# Heterodimeric geranylgeranyl pyrophosphate synthase large subunit 1, chloroplastic (GGPPS1), Arabidopsis thaliana

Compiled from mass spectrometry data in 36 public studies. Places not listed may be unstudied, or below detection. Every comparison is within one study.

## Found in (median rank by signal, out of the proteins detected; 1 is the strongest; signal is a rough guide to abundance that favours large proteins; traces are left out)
* rosette; #1300 of 3800 (3 studies, 900 to 2400)
* leaf; #1200 of 3000 (7 studies, 640 to 2200)
* shoot; #1700 of 5200 (4 studies, 1400 to 2200)
* whole plant; #1800 of 4800 (4 studies, 680 to 2600)
* seedling; #1700 of 4300 (15 studies, middle half 1500 to 2000)
* leaf epidermis (Arabidopsis thaliana with Fusarium graminearum); #2100 of 3600 (1 study)
* leaf epidermis; #2600 of 3700 (1 study)
* cell suspension culture; #3000 of 4800 (1 study)
* root; #4500 of 7300 (2 studies, 3900 to 5100)

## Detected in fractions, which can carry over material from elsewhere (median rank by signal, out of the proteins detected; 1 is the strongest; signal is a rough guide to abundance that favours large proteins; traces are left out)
* chloroplasts; #360 of 3700 (1 study)
* leaf, ammonium sulfate fraction; #350 of 1300 (1 study)

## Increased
* Arabidopsis thaliana cell suspension cultures | light-grown vs dark-grown | 1.7x (n=4)
* Arabidopsis thaliana plants | carbon starvation vs control with carbon, in atg7 knockout | 2x (n=4)

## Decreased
* rosette leaves of hydroponically grown Arabidopsis thaliana Col-0 plants | iron deficiency vs control | 1.7x (n=4)
* rosette leaves of hydroponically grown Arabidopsis thaliana Col-0 plants | simultaneous copper and iron deficiency vs control | 1.8x (n=4)
* 6-day-old Arabidopsis thaliana Col-0 seedlings | lincomycin vs untreated, in Col-0 | 3.3x (n=3)
* Arabidopsis thaliana Col-0 plants | carbon starvation vs control with carbon | 2.6x (n=4)
* Arabidopsis thaliana Col-0 plants | nitrogen starvation vs control with nitrogen | 2.5x (n=4)
* Arabidopsis thaliana plants | carbon starvation vs control with carbon, in atg5 knockout | 4.5x (n=4)
* Arabidopsis thaliana plants | nitrogen starvation vs control with nitrogen, in atg5 knockout | 4.4x (n=4); this study has 3 more such comparisons

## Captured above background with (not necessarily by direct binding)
* shoots of 3-week-old Arabidopsis thaliana seedlings | 5PCP-InsP5 bead pull-down vs control beads | quantified only in InsP7 analog beads (n=2)